# acadl (Long-chain specific acyl-CoA dehydrogenase, mitochondrial) in Xenopus tropicalis

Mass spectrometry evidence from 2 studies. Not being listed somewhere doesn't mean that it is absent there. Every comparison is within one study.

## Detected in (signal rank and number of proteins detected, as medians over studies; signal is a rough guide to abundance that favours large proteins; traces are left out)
- embryo: rank 170 of 1900 (1 study)
- toe tip with claw: rank 1200 of 2100 (1 study)
- toe tip: rank 1300 of 2300 (1 study)

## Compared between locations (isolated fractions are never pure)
- Xenopus tropicalis; clawed inner toe tips vs back skin: 4.1x higher (n=3)